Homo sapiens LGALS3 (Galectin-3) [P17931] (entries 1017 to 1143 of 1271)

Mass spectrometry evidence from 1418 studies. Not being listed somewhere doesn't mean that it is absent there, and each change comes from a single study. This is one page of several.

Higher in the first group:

* CD34-positive hematopoietic stem cells from mobilized peripheral blood of healthy donors, expanded in vitro | 14 days on 3D PDMS scaffolds vs day 0 | 5.7x (n=4)
* human HL-60 clone 15 cells | sodium butyrate (0.5 mM, 5 days) vs undifferentiated | 2.1x (n=4)
* human HL-60 clone 15 cells | sodium butyrate plus IL-5 (5 days) vs undifferentiated | 2.4x (n=4)
* human HT29 colorectal cancer cells | PHD2 and GSTP1 double knockout vs control | 1.7x (n=3)
* ionizing radiation-induced senescent human hTERT RPE-1 cells | PRDX6 siRNA vs non-targeting siRNA, in senescent cells | 1.6x (n=8)
* human imBMEP-A immortalized bone marrow erythroid progenitor cells | day 7 vs day 0 of differentiation | 2.3x (n=8)
* NP-40-insoluble fraction of human IMR90 lung fibroblasts | replicative senescent vs proliferative | 1.9x (n=4)
* NP-40-insoluble fraction of human IMR90 lung fibroblasts | replicative senescent vs proliferative, both ATP-supplemented | 2.2x (n=4)
* NP-40-soluble fraction of human IMR90 lung fibroblasts | replicative senescent vs proliferative | 1.6x (n=4)
* NP-40-soluble fraction of human IMR90 lung fibroblasts | replicative senescent vs proliferative, both ATP-supplemented | 1.8x (n=4)
* total lysate of human IMR90 lung fibroblasts | replicative senescent vs proliferative | 1.8x (n=4)
* proliferative early-passage human IMR90 lung fibroblasts | Inflachromene (5 days) vs untreated | 1.7x (n=3)
* proliferative early-passage human IMR90 lung fibroblasts | serum starvation (0.01% FBS, 1 day) vs complete medium | 1.9x (n=3)
* induced hepatocytes differentiated from human iPSCs in culture vs human induced pluripotent stem cells | induced hepatocytes vs iPSCs, both control | 13x (n=5)
* human hiPSC-derived Ngn2-induced neurons vs human hiPSCs | Ngn2-induced neurons (18 days) vs hiPSCs | 17x (n=2)
* human iPSC-derived cardiomyocytes | day 60 vs day 5 of maturation, wild type | 8.4x (n=3)
* human iPSC-derived cardiomyocytes | day 60 vs day 5 of maturation, cTnC D65A mutant | 9.7x (n=3)
* human induced pluripotent stem cells differentiated into keratinocytes in culture | day 17 of differentiation vs day 0 | 14x (n=5)
* human Ff-I01 iPSCs differentiated into hepatocyte-like cells in 2D culture | day 11 of differentiation vs day 0 iPSCs | 2.2x (n=3)
* human Ff-I01 iPSCs differentiated into hepatocyte-like cells in 2D culture | day 13 of differentiation vs day 0 iPSCs | 39x (n=3)
* human Ff-I01 iPSCs differentiated into hepatocyte-like cells in 2D culture | day 17 of differentiation vs day 0 iPSCs | 53x (n=2)
* human Ff-I01 iPSCs differentiated into hepatocyte-like cells in 2D culture | day 21 of differentiation vs day 0 iPSCs | 56x (n=3)
* human jejunal enteroids derived from adult stem cells | basal-out suspension culture vs Matrigel culture, both in differentiation medium for 6 days | 2.4x (n=4)
* human jejunal enteroids derived from adult stem cells | apical-out suspension culture vs Matrigel culture, both in differentiation medium for 6 days | 2.9x (n=4)
* adjacent non-tumour kidney tissue from patients with chromophobe renal cell carcinoma | chromophobe renal cell carcinoma tumour vs adjacent healthy kidney tissue | 11x (n=10)
* kidney organoids differentiated from human induced pluripotent stem cells | day 34 vs day 22 of differentiation | 3x (n=3)
* liver tissue from patients with hepatocellular carcinoma | hepatocellular carcinoma tumor vs adjacent non-tumor tissue | 3.3x (n=124)
* formalin-fixed paraffin-embedded liver tissue from patients with hepatocellular carcinoma | lymphocyte-rich hepatocellular carcinoma vs adjacent normal tissue | 2x (n=13)
* immune cell-depleted cell pellets (tumor, hepatocyte and stromal cells) from liver tissue of patients with hepatocellular carcinoma | hepatocellular carcinoma tumor vs adjacent non-tumorous liver | 1.9x (n=29)
* RIPA-soluble protein fraction of human liver tissue | severe alcohol-related hepatitis vs healthy liver | 4.6x (n=11)
* RIPA-soluble protein fraction of human liver tissue | alcohol-related cirrhosis vs healthy liver | 3.1x (n=11)
* RIPA-insoluble protein fraction of human liver tissue | severe alcohol-related hepatitis vs healthy liver | 7.3x (n=11)
* liver biopsies from adults | NASH vs healthy liver | quantified only in NASH (n=4)
* liver tissue of adults | autoimmune hepatitis vs metabolic dysfunction-associated steatotic liver disease | 1.6x (n=15)
* membrane proteins from human lung adenocarcinoma cell lines | CL1-5 cell line vs CL1-0 cell line | quantified only in CL1-5 (n=3)
* monocyte-derived myeloid cells from healthy human blood donors vs monocytes from healthy human blood donors | M1 macrophages vs monocytes | 11x (n=3)
* monocyte-derived myeloid cells from healthy human blood donors vs monocytes from healthy human blood donors | M2 macrophages vs monocytes | 13x (n=3)
* human MCF7 breast cancer cells | long-term estrogen-deprived (LTED) vs parental, both serum-starved and unstimulated | 1.6x (n=3)
* human MCF7 breast cancer cells | long-term estrogen-deprived (LTED) cells in their own estrogen-free medium vs parental cells in normal medium | 2.2x (n=3)
* human MCF7 breast cancer cells | long-term estrogen deprivation vs parental regular medium | 1.7x (n=3)
* human MDA-MB-231 triple-negative breast cancer cells | cisplatin-resistant vs cisplatin-sensitive | 1.8x (n=3)
* human MDA-MB-231 breast cancer cells | NEDD4 siRNA knockdown vs control siRNA | 1.4x (n=3)
* human MDA-MB-231 breast cancer cells | palbociclib (7 days) vs DMSO, in serum-containing medium | 1.9x (n=2)
* human MDA-MB-231 breast cancer cells | palbociclib (7 days) vs DMSO, serum-free medium for the last 24 h | 1.9x (n=3)
* serum-free culture medium of human MDA-MB-231 breast cancer cells | palbociclib (7 days) vs DMSO | 2.6x (n=3)
* human MDA-MB-231 triple-negative breast cancer cells | radioresistant vs parental (radiosensitive) | 2.3x (n=3)
* WHO grade I meningioma tumour tissue from patients | formalin-fixed paraffin-embedded vs fresh frozen preservation | 1.8x (n=8)
* mitochondria isolated from COX4I1-knockout human MOLM-13 leukemia cells | wild-type COX4I1 cDNA vs empty vector | 1.3x (n=3)
* primary human myotubes differentiated in culture from skeletal muscle myoblasts in serum-free medium | day 10 vs day 1 of differentiation, with IGF1 | 1.6x (n=4)
* hSYN1::dTomato-positive cells FACS-sorted from telencephalic organoids grown from human H9 dual reporter stem cells | day 120 vs day 40 in hSYN1::dTomato+ neurons | 1.5x (n=3)
* human OCI-Ly18 diffuse large B cell lymphoma cells | EZH2 inhibitor vs DMSO | quantified only in EZH2 inhibitor (n=4)
* human OCI-Ly18 diffuse large B cell lymphoma cells | DOT1L inhibitor plus EZH2 inhibitor vs DMSO | quantified only in Combination (n=4)
* human PANC-1 pancreatic cancer cells | RMC-7977 (168 h) vs DMSO | 2.5x (n=3)
* formalin-fixed paraffin-embedded pancreas tissue from people | acinar cell carcinoma vs normal | 1.7x (n=9)
* formalin-fixed paraffin-embedded pancreas tissue from people | pancreatic ductal adenocarcinoma vs normal | 7x (n=9)
* pancreatic cells differentiated in vitro from human embryonic stem cell line HUES8 | day 59 duct-like organoids vs day 13 pancreatic progenitors | 1.9x (n=3)
* human PC-3 prostate cancer cells | long-term zinc treatment vs untreated | 2.4x (n=3)
* human PC-3 prostate cancer cells | β-boswellic acid (50 µM, 48 h) vs untreated | 1.6x (n=3)
* human ReNcell neural stem cells differentiated into neurons | day 8 vs day 0 of neuronal induction, 2D culture | 1.4x (n=2)
* human ReNcell neural stem cells differentiated into neurons | day 18 vs day 0 of neuronal induction, 2D culture | 1.6x (n=2)
* human induced pluripotent stem cell-derived retinal pigment epithelium monolayers | 12 h after enzymatic dissociation vs undissociated monolayer | 1.5x (n=3)
* human induced pluripotent stem cell-derived retinal pigment epithelium monolayers | 48 h after enzymatic dissociation vs undissociated monolayer | 1.5x (n=3)
* human SH-SY5Y neuroblastoma cells | retinoic acid (7 days) vs vehicle | quantified only in RA 7 d (n=3)
* human SH-SY5Y neuroblastoma cells | heterozygous USP7 knockout vs wild type, undifferentiated | 2x (n=3)
* human SH-SY5Y neuroblastoma cells | heterozygous USP7 knockout vs wild type, differentiated | 1.7x (n=3)
* human SH-SY5Y neuroblastoma cells | FT671 vs DMSO, undifferentiated | 12x (n=3)
* human SH-SY5Y neuroblastoma cells | retinoic acid then retinoic acid plus TPA in 10% FBS for 6 days vs undifferentiated | 8.1x (n=3)
* human SH-SY5Y neuroblastoma cells | retinoic acid then retinoic acid plus TPA in 3% FBS for 6 days vs undifferentiated | 5.9x (n=3)
* sputum of adults and adolescents | primary ciliary dyskinesia vs cystic fibrosis before therapy | 2.1x (n=29)
* sputum of adults and adolescents | primary ciliary dyskinesia vs cystic fibrosis on elexacaftor/tezacaftor/ivacaftor therapy | 1.7x (n=29)
* human SUM159 breast cancer cells | MZ1-resistant vs parental | 1.5x (n=4)
* postoperative abdominal drain fluid from patients after pancreatic surgery | postoperative leakage vs no leakage, day 1 after surgery | 1.5x (n=14)
* postoperative abdominal drain fluid from patients after pancreatic surgery | postoperative leakage vs no leakage, day 3 after surgery | 1.6x (n=14)
* human SW620 colorectal adenocarcinoma cells vs human SW480 colorectal adenocarcinoma cells | SW620 vs SW480 cells | 1.7x (n=3)
* post-mortem middle temporal lobe grey matter from human donors | early-onset Alzheimer's disease vs age-matched cognitively unimpaired younger controls | 4x (n=11)
* post-mortem middle temporal lobe grey matter from human donors | late-onset Alzheimer's disease vs age-matched cognitively unimpaired older controls | 2.1x (n=31)
* human THP-1 monocytic cells | LPS (100 ng/ml, 24 h) vs untreated | 1.9x (n=3)
* human THP-1 monocytic cells | 40 nM bis-HTE-dd-cGAMP for 18 h vs untreated | 1.6x (n=4)
* PMA-differentiated human THP-1 macrophages | LPS + IFNγ (48 h) vs PBS control | 2.7x (n=4)
* PMA-differentiated human THP-1 macrophages vs human THP-1 cells | PMA-differentiated M0 macrophages vs undifferentiated THP-1 monocytes | 28x (n=3)
* human U1 promonocytic cells latently infected with HIV-1 | prostratin vs untreated | 1.8x (n=3)
* human U251 glioblastoma cells under continuous temozolomide treatment | temozolomide for 6 days vs untreated | 2.1x (n=5)
* human U251 glioblastoma cells under continuous temozolomide treatment | temozolomide for 10 days vs untreated | 2.1x (n=5)
* human U251 glioblastoma cells under continuous temozolomide treatment | temozolomide for 13 days vs untreated | 2.2x (n=5)
* extracellular vesicles from human U266 multiple myeloma cells vs extracellular vesicles from human MM.1s multiple myeloma cells | U266 EVs vs MM.1s EVs | quantified only in U266 EVs (n=3)
* tissue-engineered human veins | reconditioning with whole blood vs decellularized | 2.2x (n=15)
* laser-microdissected formalin-fixed post-mortem human brain tissue | MS chronic inactive lesion vs control white matter | 6.6x (n=3)

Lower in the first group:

* human 22Rv1 prostate cancer cells vs human RWPE-1 benign prostate epithelial cells | 22Rv1 prostate cancer cells vs benign RWPE-1 cells, both in MEM | quantified only in RWPE-1 MEM (n=3)
* human A1847 ovarian cancer cells | dBET6-resistant vs parental | 2x (n=4)
* human A1847 ovarian cancer cells | thalidomide-degrader-resistant vs parental | 1.6x (n=4)
* BRAF-inhibitor-resistant human A375R melanoma cells selected with PLX4032 vs human A375 melanoma cells | BRAF-inhibitor-resistant A375R vs parental A375, both DMSO-treated | 1.6x (n=4)
* aortic valve tissue from human patients | severe calcific aortic stenosis vs non-stenotic controls | 3.2x (n=9)
* ascending colon biopsies from pediatric patients | Crohn's disease affected area vs control | 2.6x (n=32)
* ascending colon biopsies from pediatric patients | ulcerative colitis affected area vs control | 2x (n=30)
* human Calu-3 lung adenocarcinoma cells | ancestral SARS-CoV-2 (7 days) vs UV-inactivated ancestral virus | 1.3x (n=3)
* human Calu-3 lung adenocarcinoma cells | ancestral SARS-CoV-2 (7 days) vs not infected | 1.3x (n=3)
* human Calu-3 lung adenocarcinoma cells | alpha variant SARS-CoV-2 (7 days) vs not infected | 1.5x (n=3)
* brain microvessels isolated from post-mortem human cortex | development group (neonates and infants) vs children and adults | 3.7x (n=10)
* colon tissue from colorectal cancer patients | colorectal cancer tumor vs adjacent normal tissue | 1.6x (n=45)
* colon mucosa from surgical resections of humans | inflamed Crohn's disease vs non-IBD control | 2x (n=8)
* human neural stem cells differentiated in culture for 14 days vs human neural stem cells in culture | 14 days of differentiation (PBS) vs undifferentiated | quantified only in undifferentiated (n=3)
* human neocortex-derived neuroepithelial stem cell cultures | 30 days of differentiation vs undifferentiated stem cells | 8.5x (n=3)
* human neocortex-derived neuroepithelial stem cell cultures | 60 days of differentiation vs undifferentiated stem cells | 9.3x (n=3)
* human neocortex-derived neuroepithelial stem cell cultures | 90 days of differentiation vs undifferentiated stem cells | 7.1x (n=3)
* human neocortex-derived neuroepithelial stem cell cultures | 120 days of differentiation vs undifferentiated stem cells | 1.5x (n=2)
* laser-microdissected epithelial cells from human fallopian tube lesions and high-grade serous carcinoma | invasive carcinoma vs FOXJ1-negative epithelium | 1.8x (n=6)
* human HCT116 colorectal cancer cells | BRG1 knockout after 8 months vs early time point | 1.6x (n=2)
* left ventricular heart tissue of humans | Barth syndrome vs non-failing donors | 1.7x (n=13)
* human HEK293T cells | chronic heat stress 39 °C for 1 day vs 37 °C, wild type | 1.6x (n=3)
* hepatic progenitor cells (day 9 of differentiation) derived from human embryonic stem cells | HNF4A DNA-binding domain deletion vs wild type, at day 9 | 5x (n=4)
* hepatic progenitor cells (day 9 of differentiation) derived from human embryonic stem cells | HNF4A SUMO consensus motif mutant (K365R, D367A) vs wild type, at day 9 | 1.7x (n=4)
* 3D spheroids of primary human hepatocytes | serum-free substitute vs fetal bovine serum at seeding, 2 weeks culture | 5.3x (n=4)
* 3D spheroids of primary human hepatocytes | serum-free substitute vs fetal bovine serum at seeding, 3 weeks culture | 6x (n=4)
* human HepG2 cells | JMJD5 knockout vs wild type | 1.6x (n=3)
* human HFF-1 foreskin fibroblasts | HCMV infection (72 h) vs mock, in wild-type cells | 2.1x (n=4)
* human HFF-1 foreskin fibroblasts | HCMV infection (72 h) vs mock, in ZAP knockout cells | 1.7x (n=4)
* human HT-1080 cells | PSTK knockout vs wild type, both treated with BSO | 1.9x (n=5)
* human HT-29 colorectal adenocarcinoma cells | 25 µM mitragynine (24 h) vs DMSO vehicle | 1.6x (n=5)
* H9 human embryonic stem cells differentiating into induced neurons by NGN2 induction | day 4 vs day 0 of neuronal differentiation | 1.7x (n=2)
* H9 human embryonic stem cells differentiating into induced neurons by NGN2 induction | day 6 vs day 0 of neuronal differentiation | 2.1x (n=2)
* H9 human embryonic stem cells differentiating into induced neurons by NGN2 induction | day 8 vs day 0 of neuronal differentiation | 2.5x (n=2)
* H9 human embryonic stem cells differentiating into induced neurons by NGN2 induction | day 10 vs day 0 of neuronal differentiation | 2.4x (n=2)
* H9 human embryonic stem cells differentiating into induced neurons by NGN2 induction | day 12 vs day 0 of neuronal differentiation | 2.7x (n=2)
* human H9 embryonic stem cell-derived induced neurons at day 20 of differentiation | ATG12 knockout vs wild type | 1.8x (n=4)
* human iPSC-derived cells carrying doxycycline-inducible NGN2, cultured feeder-free | day 14 of neuronal induction vs undifferentiated iPSCs | quantified only in iPSC (n=3)
* human induced pluripotent stem cells 201B7 vs human dermal fibroblasts HDF1388 in culture | iPSC 201B7 vs parental dermal fibroblasts | 73x (n=3)
* laser-microdissected inner epidermis (excluding stratum corneum) of human skin biopsies | lesional vs non-lesional skin of psoriasis patients | 2.8x (n=8)